# CHLRE_02g095077v5 CBS domain-containing protein, Chlamydomonas reinhardtii

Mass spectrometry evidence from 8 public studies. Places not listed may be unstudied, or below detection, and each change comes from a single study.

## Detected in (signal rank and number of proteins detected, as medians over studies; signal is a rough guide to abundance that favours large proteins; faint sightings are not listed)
- cultured cells — rank 1600 of 3500 (7 studies, 1000 to 1900)

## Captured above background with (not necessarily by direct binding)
- uL5c-HA pull-down vs untagged control, both at 25 °C [anti-HA pull-downs of plastid ribosomes (uL5c-HA) from Chlamydomonas reinhardtii CC-1690 cells vs anti-HA pull-downs from Chlamydomonas reinhardtii CC-1690 cells without HA-tagged protein]: quantified only in L5-HA 25C (n=3)
- uL5c-HA pull-down vs untagged control, both after 15 min at 40 °C [anti-HA pull-downs of plastid ribosomes (uL5c-HA) from Chlamydomonas reinhardtii CC-1690 cells vs anti-HA pull-downs from Chlamydomonas reinhardtii CC-1690 cells without HA-tagged protein]: 9.6× (n=3)